== Plscr1 (Phospholipid scramblase 1) in Rattus norvegicus ==

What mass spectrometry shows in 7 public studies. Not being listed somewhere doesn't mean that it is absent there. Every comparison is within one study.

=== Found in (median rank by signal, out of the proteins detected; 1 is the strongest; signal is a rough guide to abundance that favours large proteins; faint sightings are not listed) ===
blood | #190 of 1400 (1 study)
glomerulus | #1800 of 6200 (1 study)
bone marrow mesenchymal stromal cells | #3500 of 7300 (1 study)
NR8383 cells | #3200 of 6000 (1 study)
kidney tubules | #3300 of 5900 (1 study)

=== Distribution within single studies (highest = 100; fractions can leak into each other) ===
angiotumoroids 100, microvascular fragment spheroids 91, tumor cell spheroids 9

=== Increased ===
angiotumoroids of primary rat breast tumor cells co-cultured with adipose-derived microvascular fragments in low-attachment culture vs spheroids of primary rat breast tumor cells grown in low-attachment culture; angiotumoroid (tumor cells plus microvascular fragments) vs tumor cell spheroid: 11× (n=4)
colonic epithelial cells isolated from male Wistar Munich rats; bile acid diet (1% w/w, 10 days) vs control diet: 1.5× (n=5)
rat alveolar macrophage NR8383 cells; iE-DAP (24 h) vs untreated: 2.2× (n=4)

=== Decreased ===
membrane-enriched fraction of rat L6 myoblast cell line differentiated into myotubes; 3 days of differentiation vs undifferentiated myoblasts: 1.4× (n=3)
membrane-enriched fraction of rat L6 myoblast cell line differentiated into myotubes; 7-day myotubes vs undifferentiated myoblasts: 1.8× (n=3)

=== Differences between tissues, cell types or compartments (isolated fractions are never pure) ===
Rattus norvegicus; tubules vs glomeruli, after ex vivo perifusion: 2.6× lower (n=3)